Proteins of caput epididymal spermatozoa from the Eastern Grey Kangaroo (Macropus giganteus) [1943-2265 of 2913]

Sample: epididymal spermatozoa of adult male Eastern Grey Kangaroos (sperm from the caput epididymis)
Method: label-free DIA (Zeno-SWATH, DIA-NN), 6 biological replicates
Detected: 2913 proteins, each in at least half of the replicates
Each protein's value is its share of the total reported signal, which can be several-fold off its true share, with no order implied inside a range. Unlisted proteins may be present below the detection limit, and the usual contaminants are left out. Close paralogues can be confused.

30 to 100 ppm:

| gene name | description | matched species |
| --- | --- | --- |
| A0A4X2K6J1 | Serpin domain-containing protein | Vombatus ursinus |
| A0A4X2KYS8 | Isocitrate dehydrogenase [NAD] subunit, mitochondrial | Vombatus ursinus |
| A0A4X2LC09 | HECT-type E3 ubiquitin transferase | Vombatus ursinus |
| AAMDC | Mth938 domain-containing protein | Vombatus ursinus |
| ABCE1 | ATP-binding cassette sub-family E member 1 | Vombatus ursinus |
| ABHD3 | Phospholipase ABHD3 | Phascolarctos cinereus |
| ACBD3 | Golgi resident protein GCP60 | Phascolarctos cinereus |
| ACO2 | Aconitate hydratase, mitochondrial | Phascolarctos cinereus |
| ACOT11 | Acyl-coenzyme A thioesterase 11 | Vombatus ursinus |
| ACTRT2 | Actin related protein T2 | Vombatus ursinus |
| ADRM1 | Proteasomal ubiquitin receptor ADRM1 | Vombatus ursinus |
| AFDN | Afadin | Phascolarctos cinereus |
| AFG1L | AFG1-like ATPase | Vombatus ursinus |
| AGPAT1 | 1-acyl-sn-glycerol-3-phosphate acyltransferase | Vombatus ursinus |
| AK9 | Adenylate kinase 9 isoform X1 | Phascolarctos cinereus |
| AKAP12 | A-kinase anchor protein 12 | Phascolarctos cinereus |
| ALDH6A1 | Methylmalonate-semialdehyde/malonate-semialdehyde dehydrogenase [acylating], mitochondrial | Vombatus ursinus |
| ALG3 | Dol-P-Man:Man(5)GlcNAc(2)-PP-Dol alpha-1,3-mannosyltransferase | Vombatus ursinus |
| AMDHD2 | N-acetylglucosamine-6-phosphate deacetylase | Phascolarctos cinereus |
| ANK3 | Ankyrin-3 isoform X1 | Phascolarctos cinereus |
| ANKRD49 | Ankyrin repeat domain 49 | Vombatus ursinus |
| ANXA9 | Annexin | Phascolarctos cinereus |
| API5 | Apoptosis inhibitor 5 | Vombatus ursinus |
| APOO | MICOS complex subunit | Vombatus ursinus |
| APOOL | MICOS complex subunit | Vombatus ursinus |
| APPL1 | DCC-interacting protein 13-alpha | Vombatus ursinus |
| ARFGEF2 | ARF guanine nucleotide exchange factor 2 | Vombatus ursinus |
| ARL15 | ADP-ribosylation factor-like protein 15 | Vombatus ursinus |
| ARL6 | ADP-ribosylation factor-like protein 6 | Phascolarctos cinereus |
| ARMC8 | Armadillo repeat-containing protein 8 | Vombatus ursinus |
| ASAP2 | Arf-GAP with SH3 domain, ANK repeat and PH domain-containing protein 2 isoform X1 | Phascolarctos cinereus |
| ASL | Argininosuccinate lyase | Vombatus ursinus |
| ASPSCR1 | Tether containing UBX domain for GLUT4 isoform X1 | Phascolarctos cinereus |
| ATG3 | Ubiquitin-like-conjugating enzyme ATG3 | Vombatus ursinus |
| ATP9A | Phospholipid-transporting ATPase | Vombatus ursinus |
| ATXN3 | ubiquitinyl hydrolase 1 | Vombatus ursinus |
| BCAP29 | B-cell receptor-associated protein | Phascolarctos cinereus |
| CA8 | Carbonic anhydrase-related protein | Phascolarctos cinereus |
| CAB39 | Calcium binding protein 39 | Vombatus ursinus |
| CAPS | Calcyphosin isoform X2 | Phascolarctos cinereus |
| CARS | Cysteine--tRNA ligase, cytoplasmic | Phascolarctos cinereus |
| CBX5 | Chromobox 5 | Vombatus ursinus |
| CC2D1A | Coiled-coil and C2 domain-containing protein 1B | Vombatus ursinus |
| CCDC114 | Coiled-coil domain-containing protein 114 | Phascolarctos cinereus |
| CCDC168 | Coiled-coil domain-containing protein 168 isoform X1 | Phascolarctos cinereus |
| CCDC189 | Coiled-coil domain-containing protein 189 isoform X1 | Phascolarctos cinereus |
| CCDC65 | Dynein regulatory complex subunit 2 | Vombatus ursinus |
| CELF1 | CUGBP Elav-like family member 1 | Vombatus ursinus |
| CERT1 | Ceramide transfer protein | Vombatus ursinus |
| CFAP206 | Cilia- and flagella-associated protein 206 | Phascolarctos cinereus |
| CFAP44 | Cilia- and flagella-associated protein 44 | Vombatus ursinus |
| CFAP70 | Cilia and flagella associated protein 70 | Vombatus ursinus |
| CFAP96 | Cilia-and flagella-associated protein 96 | Vombatus ursinus |
| CFL2 | Cofilin 2 | Vombatus ursinus |
| CLINT1 | Clathrin interactor 1 | Vombatus ursinus |
| CNN1 | Calponin | Vombatus ursinus |
| CNN3 | Calponin | Vombatus ursinus |
| CNOT7 | poly(A)-specific ribonuclease | Vombatus ursinus |
| COLGALT1 | procollagen galactosyltransferase | Vombatus ursinus |
| COPG2 | Coatomer subunit gamma | Vombatus ursinus |
| COPS3 | COP9 signalosome complex subunit 3 | Vombatus ursinus |
| COPS5 | COP9 signalosome complex subunit 5 | Phascolarctos cinereus |
| COPS7A | COP9 signalosome subunit 7A | Vombatus ursinus |
| CPOX | Oxygen-dependent coproporphyrinogen-III oxidase, mitochondrial | Vombatus ursinus |
| CTBP1 | C-terminal-binding protein 1 | Vombatus ursinus |
| CTDNEP1 | CTD nuclear envelope phosphatase 1 | Phascolarctos cinereus |
| CTSZ | Cathepsin Z | Vombatus ursinus |
| CUL4B | Cullin-4B | Vombatus ursinus |
| CUL5 | Cullin-5 | Vombatus ursinus |
| CUNH1orf50 | Uncharacterized protein C1orf50 homolog | Phascolarctos cinereus |
| CYB5R1 | NADH-cytochrome b5 reductase | Vombatus ursinus |
| DAP3 | Small ribosomal subunit protein mS29 | Phascolarctos cinereus |
| DBNL | Drebrin-like protein | Vombatus ursinus |
| DCTN3 | Dynactin subunit 3 | Vombatus ursinus |
| DDX17 | RNA helicase | Vombatus ursinus |
| DERL1 | Derlin | Vombatus ursinus |
| DHRS11 | Dehydrogenase/reductase SDR family member 11 | Phascolarctos cinereus |
| DHRS7 | Dehydrogenase/reductase 7 | Vombatus ursinus |
| DHRS7B | Dehydrogenase/reductase SDR family member 7B | Phascolarctos cinereus |
| DIABLO | Diablo IAP-binding mitochondrial protein | Vombatus ursinus |
| DIAPH1 | Protein diaphanous homolog 1 isoform X1 | Phascolarctos cinereus |
| DNAJB2 | DnaJ heat shock protein family (Hsp40) member B2 | Vombatus ursinus |
| DNAJC10 | DnaJ homolog subfamily C member 10 | Vombatus ursinus |
| DNAJC5 | DnaJ homolog subfamily C member 5 | Vombatus ursinus |
| DPH7 | Diphthine methyltransferase | Phascolarctos cinereus |
| DPY19L3 | Probable C-mannosyltransferase DPY19L3 | Phascolarctos cinereus |
| DRG2 | Developmentally regulated GTP binding protein 2 | Vombatus ursinus |
| DUOX2 | NAD(P)H oxidase (H2O2-forming) | Vombatus ursinus |
| DYNC1LI1 | Dynein light intermediate chain | Phascolarctos cinereus |
| EARS2 | Nondiscriminating glutamyl-tRNA synthetase EARS2, mitochondrial | Phascolarctos cinereus |
| ECHDC3 | Enoyl-CoA hydratase domain-containing protein 3, mitochondrial | Phascolarctos cinereus |
| ECPAS | Ecm29 proteasome adaptor and scaffold | Vombatus ursinus |
| EEA1 | Early endosome antigen 1 | Vombatus ursinus |
| EEF1E1 | Eukaryotic translation elongation factor 1 epsilon-1 | Vombatus ursinus |
| EIF1AX | Eukaryotic translation initiation factor 4C | Vombatus ursinus |
| EIF2S2 | Eukaryotic translation initiation factor 2 subunit 2 | Vombatus ursinus |
| EIF3F | Eukaryotic translation initiation factor 3 subunit F | Vombatus ursinus |
| EIF3G | Eukaryotic translation initiation factor 3 subunit G | Vombatus ursinus |
| EIF3H | Eukaryotic translation initiation factor 3 subunit H | Vombatus ursinus |
| EIF4B | Eukaryotic translation initiation factor 4B | Vombatus ursinus |
| EIF4G1 | Eukaryotic translation initiation factor 4 gamma 1 isoform X1 | Phascolarctos cinereus |
| EIF4H | Eukaryotic translation initiation factor 4H | Vombatus ursinus |
| EIF5B | Eukaryotic translation initiation factor 5B | Vombatus ursinus |
| EMC2 | ER membrane protein complex subunit 2 | Vombatus ursinus |
| EMC6 | ER membrane protein complex subunit 6 | Phascolarctos cinereus |
| ENOPH1 | Enolase-phosphatase E1 isoform X1 | Phascolarctos cinereus |
| EPB41L2 | Band 4.1-like protein 2 isoform X11 | Phascolarctos cinereus |
| ERAP1 | Aminopeptidase | Vombatus ursinus |
| ESRP1 | Epithelial splicing regulatory protein 1 | Vombatus ursinus |
| EWSR1 | RNA-binding protein EWS | Vombatus ursinus |
| EXOC4 | Exocyst complex component Sec8 | Vombatus ursinus |
| FAHD2A | Fumarylacetoacetate hydrolase domain containing 2A | Vombatus ursinus |
| FAM20B | FAM20B glycosaminoglycan xylosylkinase | Vombatus ursinus |
| FAM49B | Protein FAM49B isoform X2 | Phascolarctos cinereus |
| FAR2 | Fatty acyl-CoA reductase | Vombatus ursinus |
| FBLN5 | Fibulin-5 | Phascolarctos cinereus |
| FBN1 | Fibrillin-1 | Vombatus ursinus |
| FHL1 | Four and a half LIM domains protein 1 | Vombatus ursinus |
| FLAD1 | FAD synthase | Phascolarctos cinereus |
| FMO5 | Flavin-containing monooxygenase 5 | Vombatus ursinus |
| FN1 | Fibronectin | Phascolarctos cinereus |
| FNDC3A | Fibronectin type-III domain-containing protein 3A | Phascolarctos cinereus |
| FNTB | Protein farnesyltransferase subunit beta | Vombatus ursinus |
| FUBP3 | Far upstream element-binding protein 3 isoform X1 | Phascolarctos cinereus |
| GALM | Aldose 1-epimerase | Vombatus ursinus |
| GALNS | N-acetylgalactosamine-6-sulfatase | Vombatus ursinus |
| GDE1 | Glycerophosphodiester phosphodiesterase 1 isoform X1 | Phascolarctos cinereus |
| GET4 | Golgi to ER traffic protein 4 homolog isoform X1 | Phascolarctos cinereus |
| GFM2 | Ribosome-releasing factor 2, mitochondrial | Phascolarctos cinereus |
| GLT8D1 | Glycosyltransferase 8 domain-containing protein 1 | Vombatus ursinus |
| GNA11 | Guanine nucleotide-binding protein subunit alpha | Vombatus ursinus |
| GNAO1 | Guanine nucleotide-binding protein G(o) subunit alpha | Vombatus ursinus |
| GOLM1 | Golgi membrane protein 1 | Phascolarctos cinereus |
| GOT1 | Aspartate aminotransferase | Vombatus ursinus |
| GRHPR | Glyoxylate reductase/hydroxypyruvate reductase | Phascolarctos cinereus |
| GUK1 | Guanylate kinase | Vombatus ursinus |
| GYS1 | Glycogen [starch] synthase | Vombatus ursinus |
| HNMT | Histamine N-methyltransferase | Phascolarctos cinereus |
| HNRNPC | Heterogeneous nuclear ribonucleoproteins C1/C2 isoform X1 | Phascolarctos cinereus |
| HRAS | small monomeric GTPase | Vombatus ursinus |
| HYDIN | HYDIN axonemal central pair apparatus protein | Vombatus ursinus |
| IDH3G | Isocitrate dehydrogenase [NAD] subunit, mitochondrial | Phascolarctos cinereus |
| IDO1 | Indoleamine 2,3-dioxygenase 1 | Phascolarctos cinereus |
| IGF2R | Cation-independent mannose-6-phosphate receptor | Phascolarctos cinereus |
| IQCG | Dynein regulatory complex protein 9 | Vombatus ursinus |
| IVD | Isovaleryl-CoA dehydrogenase, mitochondrial | Vombatus ursinus |
| KCNH8 | Voltage-gated delayed rectifier potassium channel KCNH8 | Vombatus ursinus |
| KCTD21 | BTB/POZ domain-containing protein KCTD21 | Phascolarctos cinereus |
| KHDRBS1 | KH domain-containing, RNA-binding, signal transduction-associated protein 1 | Vombatus ursinus |
| KIF5B | Kinesin-like protein | Vombatus ursinus |
| KIF9 | Kinesin-like protein | Phascolarctos cinereus |
| KPNA3 | Importin subunit alpha | Vombatus ursinus |
| KPNA6 | Importin subunit alpha | Vombatus ursinus |
| KRAS | small monomeric GTPase | Phascolarctos cinereus |
| KTN1 | Kinectin isoform X1 | Phascolarctos cinereus |
| LANCL1 | Glutathione S-transferase LANCL1 | Vombatus ursinus |
| LARS1 | Leucine--tRNA ligase, cytoplasmic | Vombatus ursinus |
| LAS1L | Ribosomal biogenesis protein LAS1L isoform X1 | Phascolarctos cinereus |
| LIN7C | Protein lin-7 homolog | Vombatus ursinus |
| LOC110194704 | Cytochrome P450 27C1 isoform X1 | Phascolarctos cinereus |
| LOC110197934 | Uncharacterized protein C1orf158-like | Phascolarctos cinereus |
| LOC110200709 | Membrane-spanning 4-domains subfamily A member 14-like | Phascolarctos cinereus |
| LOC110201855 | Spectrin alpha chain, erythrocytic 1 | Phascolarctos cinereus |
| LOC110202239 | diphosphoinositol-polyphosphate diphosphatase | Phascolarctos cinereus |
| LOC110204790 | Ceruloplasmin | Phascolarctos cinereus |
| LOC110205874 | NADH-cytochrome b5 reductase | Phascolarctos cinereus |
| LOC110215211 | non-specific serine/threonine protein kinase | Phascolarctos cinereus |
| LOC110216636 | Betaine--homocysteine S-methyltransferase 1 | Phascolarctos cinereus |
| LOC110219893 | Golgi pH regulator | Phascolarctos cinereus |
| LOC114027008 | SCAN box domain-containing protein | Vombatus ursinus |
| LOC114039868 | Alanine aminotransferase 1 | Vombatus ursinus |
| LOC114042420 | unspecific monooxygenase | Vombatus ursinus |
| LOC114046256 | LIM and senescent cell antigen-like-containing domain protein | Vombatus ursinus |
| LOC114046270 | cysteine--tRNA ligase | Vombatus ursinus |
| LOC114049742 | Methionine synthase | Vombatus ursinus |
| LOC114050535 | Oxysterol-binding protein | Vombatus ursinus |
| LOC114053731 | SSD domain-containing protein | Vombatus ursinus |
| LRRC47 | B3/B4 tRNA-binding domain-containing protein | Vombatus ursinus |
| LSM6 | U6 snRNA-associated Sm-like protein LSm6 | Vombatus ursinus |
| LYN | Tyrosine-protein kinase | Phascolarctos cinereus |
| MACROD1 | Mono-ADP ribosylhydrolase 1 | Vombatus ursinus |
| MAN2A1 | Alpha-mannosidase | Vombatus ursinus |
| MAP4 | Microtubule-associated protein | Vombatus ursinus |
| MAPK9 | Stress-activated protein kinase JNK | Vombatus ursinus |
| MCU | Calcium uniporter protein | Vombatus ursinus |
| MEAK7 | MTOR-associated protein MEAK7 | Vombatus ursinus |
| MGAT2 | Alpha-1,6-mannosyl-glycoprotein 2-beta-N-acetylglucosaminyltransferase | Phascolarctos cinereus |
| MMAA | Metabolism of cobalamin associated A | Vombatus ursinus |
| MNS1 | Meiosis-specific nuclear structural protein 1 | Phascolarctos cinereus |
| MOB4 | MOB-like protein phocein | Vombatus ursinus |
| MOV10 | RNA helicase | Phascolarctos cinereus |
| MPP2 | MAGUK p55 scaffold protein 2 | Vombatus ursinus |
| MRPS27 | Small ribosomal subunit protein mS27 | Vombatus ursinus |
| MTCH1 | Mitochondrial carrier homolog 1 | Vombatus ursinus |
| MTHFD1L | Monofunctional C1-tetrahydrofolate synthase, mitochondrial | Vombatus ursinus |
| MYCBPAP | LOW QUALITY PROTEIN: MYCBP-associated protein | Phascolarctos cinereus |
| MYO1C | Unconventional myosin-Ic | Vombatus ursinus |
| NHP2 | H/ACA ribonucleoprotein complex subunit 2 | Vombatus ursinus |
| NIPA1 | NIPA magnesium transporter 1 | Vombatus ursinus |
| NMRAL1 | NmrA-like family domain-containing protein 1 | Vombatus ursinus |
| NOP56 | Nucleolar protein 56 | Phascolarctos cinereus |
| NOP58 | Nucleolar protein 58 | Phascolarctos cinereus |
| NRDC | Nardilysin convertase | Vombatus ursinus |
| NUDC | Nuclear migration protein nudC | Phascolarctos cinereus |
| NUDT3 | diphosphoinositol-polyphosphate diphosphatase | Vombatus ursinus |
| NUDT9 | ADP-ribose pyrophosphatase, mitochondrial | Phascolarctos cinereus |
| NUMA1 | Nuclear mitotic apparatus protein 1 | Vombatus ursinus |
| NUP210 | Nucleoporin 210 | Vombatus ursinus |
| ODR4 | Protein odr-4 homolog | Vombatus ursinus |
| OS9 | Endoplasmic reticulum lectin | Phascolarctos cinereus |
| OSBP2 | Oxysterol-binding protein | Phascolarctos cinereus |
| OXSR1 | Serine/threonine-protein kinase OSR1 | Phascolarctos cinereus |
| PAAF1 | Proteasomal ATPase-associated factor 1 | Vombatus ursinus |
| PARS2 | Probable proline--tRNA ligase, mitochondrial | Phascolarctos cinereus |
| PCNA | DNA sliding clamp PCNA | Phascolarctos cinereus |
| PDCD4 | Programmed cell death protein 4 | Vombatus ursinus |
| PDK1 | Protein-serine/threonine kinase | Vombatus ursinus |
| PEA15 | Astrocytic phosphoprotein PEA-15 | Vombatus ursinus |
| PFDN4 | Prefoldin subunit 4 | Phascolarctos cinereus |
| PGAM5 | Serine/threonine-protein phosphatase PGAM5, mitochondrial | Vombatus ursinus |
| PIGT | Phosphatidylinositol glycan anchor biosynthesis class T | Vombatus ursinus |
| PIGU | Phosphatidylinositol glycan anchor biosynthesis class U protein isoform X1 | Phascolarctos cinereus |
| PIN4 | Peptidyl-prolyl cis-trans isomerase | Vombatus ursinus |
| PITHD1 | PITH domain-containing protein 1 | Phascolarctos cinereus |
| PLXNB2 | Plexin-B2 | Phascolarctos cinereus |
| POLDIP2 | Polymerase delta-interacting protein 2 | Vombatus ursinus |
| PPIL1 | Peptidyl-prolyl cis-trans isomerase | Phascolarctos cinereus |
| PPIL6 | Probable inactive peptidyl-prolyl cis-trans isomerase-like 6 | Vombatus ursinus |
| PPL | Periplakin | Phascolarctos cinereus |
| PPP2R5D | Serine/threonine-protein phosphatase 2A 56 kDa regulatory subunit | Vombatus ursinus |
| PPP3CA | Serine/threonine-protein phosphatase | Vombatus ursinus |
| PPP4R1 | Serine/threonine-protein phosphatase 4 regulatory subunit 1 | Phascolarctos cinereus |
| PPP6C | Serine/threonine-protein phosphatase | Phascolarctos cinereus |
| PPP6R2 | Protein phosphatase 6 regulatory subunit 2 | Vombatus ursinus |
| PRPF6 | Pre-mRNA-processing factor 6 | Vombatus ursinus |
| PRPSAP2 | Phosphoribosyl pyrophosphate synthase-associated protein 2 | Vombatus ursinus |
| PSMA8 | Proteasome subunit alpha type | Phascolarctos cinereus |
| PSPH | Phosphoserine phosphatase | Phascolarctos cinereus |
| PTGR3 | 15-oxoprostaglandin 13-reductase | Vombatus ursinus |
| PTMA | Prothymosin alpha | Vombatus ursinus |
| PTS | 6-pyruvoyl tetrahydrobiopterin synthase | Phascolarctos cinereus |
| PUF60 | Poly(U)-binding-splicing factor PUF60 | Vombatus ursinus |
| QRICH2 | Glutamine-rich protein 2 | Phascolarctos cinereus |
| QSOX1 | Sulfhydryl oxidase | Vombatus ursinus |
| QSOX2 | Sulfhydryl oxidase | Phascolarctos cinereus |
| RAB25 | Ras-related protein Rab-25 | Vombatus ursinus |
| RAB33A | small monomeric GTPase | Vombatus ursinus |
| RAB35 | Ras-related protein Rab-35 | Phascolarctos cinereus |
| RAP1GDS1 | Rap1 GTPase-GDP dissociation stimulator 1 | Vombatus ursinus |
| RBBP4 | RB binding protein 4, chromatin remodeling factor | Vombatus ursinus |
| RBKS | Ribokinase | Vombatus ursinus |
| RBM47 | RNA-binding protein 47 | Vombatus ursinus |
| RNF123 | E3 ubiquitin-protein ligase RNF123 | Vombatus ursinus |
| RNF170 | E3 ubiquitin-protein ligase RNF170 | Phascolarctos cinereus |
| RNPEP | Aminopeptidase B | Phascolarctos cinereus |
| RNPS1 | RNA-binding protein with serine-rich domain 1 | Vombatus ursinus |
| RO60 | RNA-binding protein RO60 | Vombatus ursinus |
| RPS6KA3 | Ribosomal protein S6 kinase | Vombatus ursinus |
| RRAGC | Ras-related GTP-binding protein | Vombatus ursinus |
| SCFD1 | Sec1 family domain-containing protein 1 | Vombatus ursinus |
| SCIN | Macrophage-capping protein | Phascolarctos cinereus |
| SDF4 | 45 kDa calcium-binding protein | Vombatus ursinus |
| SEC23A | Protein transport protein SEC23 | Vombatus ursinus |
| SEPTIN11 | Septin | Vombatus ursinus |
| SH3BGRL3 | SH3 domain-binding glutamic acid-rich-like protein | Vombatus ursinus |
| SLC25A13 | Calcium-binding mitochondrial carrier protein Aralar2 isoform X1 | Phascolarctos cinereus |
| SLC25A19 | Mitochondrial thiamine pyrophosphate carrier | Phascolarctos cinereus |
| SLC25A29 | Mitochondrial basic amino acids transporter | Vombatus ursinus |
| SLC25A35 | Solute carrier family 25 member 35 isoform X2 | Phascolarctos cinereus |
| SLC25A51 | Solute carrier family 25 member 51 | Phascolarctos cinereus |
| SLC26A8 | LOW QUALITY PROTEIN: testis anion transporter 1 | Phascolarctos cinereus |
| SLC35B1 | Solute carrier family 35 member B1 | Vombatus ursinus |
| SLC44A2 | Choline transporter-like protein | Vombatus ursinus |
| SNF8 | Vacuolar-sorting protein SNF8 | Vombatus ursinus |
| SNRNP200 | Activating signal cointegrator 1 complex subunit 3 | Vombatus ursinus |
| SNU13 | NHP2-like protein 1 | Phascolarctos cinereus |
| SNX1 | Sorting nexin-1 | Vombatus ursinus |
| SNX3 | Sorting nexin-3 | Vombatus ursinus |
| SNX6 | Sorting nexin | Phascolarctos cinereus |
| SPAG17 | Sperm-associated antigen 17 isoform X1 | Phascolarctos cinereus |
| SPICE1 | Spindle and centriole-associated protein 1 | Phascolarctos cinereus |
| SPMIP1 | Sperm microtubule inner protein 1 | Vombatus ursinus |
| SPTBN2 | Spectrin beta chain | Phascolarctos cinereus |
| SRP14 | Signal recognition particle 14 kDa protein | Vombatus ursinus |
| SSB | Small RNA binding exonuclease protection factor La | Vombatus ursinus |
| STK24 | Serine/threonine-protein kinase 24 | Vombatus ursinus |
| STX8 | Syntaxin-8 | Vombatus ursinus |
| SUOX | Sulfite oxidase, mitochondrial | Phascolarctos cinereus |
| SYK | Tyrosine-protein kinase SYK | Vombatus ursinus |
| TBC1D24 | TBC1 domain family member 24 | Phascolarctos cinereus |
| TBCB | Tubulin-folding cofactor B | Phascolarctos cinereus |
| THOP1 | Thimet oligopeptidase | Vombatus ursinus |
| TIMM10 | Mitochondrial import inner membrane translocase subunit | Vombatus ursinus |
| TIPRL | TIP41-like protein | Vombatus ursinus |
| TKTL1 | Transketolase | Phascolarctos cinereus |
| TKTL2 | Transketolase | Vombatus ursinus |
| TMED1 | GOLD domain-containing protein | Vombatus ursinus |
| TMED5 | Transmembrane p24 trafficking protein 5 | Vombatus ursinus |
| TMUB1 | Transmembrane and ubiquitin-like domain-containing protein 1 | Vombatus ursinus |
| TMX2 | Thioredoxin-related transmembrane protein 2 | Vombatus ursinus |
| TOLLIP | Toll-interacting protein | Phascolarctos cinereus |
| TOR1AIP1 | Torsin-1A-interacting protein 1 | Vombatus ursinus |
| TOR3A | Torsin-3A | Vombatus ursinus |
| TRAPPC1 | Trafficking protein particle complex subunit | Vombatus ursinus |
| TRIP12 | E3 ubiquitin-protein ligase | Vombatus ursinus |
| TRPV2 | Transient receptor potential cation channel subfamily V member 2 | Vombatus ursinus |
| TSSK3 | non-specific serine/threonine protein kinase | Phascolarctos cinereus |
| TTC39B | Tetratricopeptide repeat protein 39B | Vombatus ursinus |
| TTLL12 | Tubulin tyrosine ligase like 12 | Vombatus ursinus |
| TWF1 | Twinfilin-1 | Vombatus ursinus |
| TYW5 | tRNA wybutosine-synthesizing protein 5 | Phascolarctos cinereus |
| U2AF2 | Splicing factor U2AF subunit | Vombatus ursinus |
| UAP1 | UDP-N-acetylhexosamine pyrophosphorylase | Phascolarctos cinereus |
| UBA1 | Ubiquitin-like modifier-activating enzyme 1 | Vombatus ursinus |
| UBE4A | Ubiquitin conjugation factor E4 | Vombatus ursinus |
| USE1 | Vesicle transport protein USE1 | Vombatus ursinus |
| VMP1 | Vacuole membrane protein 1 | Vombatus ursinus |
| VPS26A | VPS26 retromer complex component A | Vombatus ursinus |
| VPS4A | vesicle-fusing ATPase | Vombatus ursinus |
| WDR11 | WD repeat-containing protein 11 | Vombatus ursinus |
| WDR78 | Dynein axonemal intermediate chain 4 | Phascolarctos cinereus |
| WFIKKN2 | WAP, Kazal, immunoglobulin, Kunitz and NTR domain-containing protein 2 | Vombatus ursinus |
| XPOT | Exportin-T | Vombatus ursinus |